Title: SQS1 Note:Similar to SQS1 Squalene synthase (Yarrowia lipolytica (strain CLIB 122 / E 150)), Yarrowia lipolytica

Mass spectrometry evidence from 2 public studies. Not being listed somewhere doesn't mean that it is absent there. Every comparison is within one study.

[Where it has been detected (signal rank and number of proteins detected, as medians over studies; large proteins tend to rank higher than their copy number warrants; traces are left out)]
- cultured cells; #1600 of 4300 (2 studies, 1400 to 1800)

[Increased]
- 29 h vs 8 h, in Yarrowia lipolytica W29 cells in a time-course culture: 1.4× (n=2)
- 50 h vs 8 h, in Yarrowia lipolytica W29 cells in a time-course culture: 1.7× (n=3)